# Metabolites identified in brain of saline-treated control mice from a maternal immune activation study

Maternal immune activation is a mouse model for autism-related traits in offspring. Pregnant mice are injected with poly I:C, a synthetic double-stranded RNA that mimics viral infection. This study also varied exposure to Streptococcus. The brains here come from control animals that received saline and no Streptococcus, and were profiled by untargeted LC-MS/MS with library matching of fragment spectra.

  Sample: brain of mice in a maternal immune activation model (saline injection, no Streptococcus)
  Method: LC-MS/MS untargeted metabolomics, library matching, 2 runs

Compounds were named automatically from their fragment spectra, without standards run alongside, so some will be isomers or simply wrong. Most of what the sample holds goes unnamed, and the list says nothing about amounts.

| molecule | runs found in |
| --- | --- |
| Glutamic acid | 2/2 |
| N6-Succinyl-AMP | 2/2 |
| N6-Succinyladenosine | 2/2 |
| Inosine | 1/2 |
| Phenylalanine | 1/2 |

N6-succinyl-AMP (adenylosuccinate), an intermediate of de novo purine synthesis and the purine nucleotide cycle, was matched together with its dephosphorylated form N6-succinyladenosine and the purine nucleoside inosine. Glutamic acid, the main excitatory neurotransmitter, was also matched.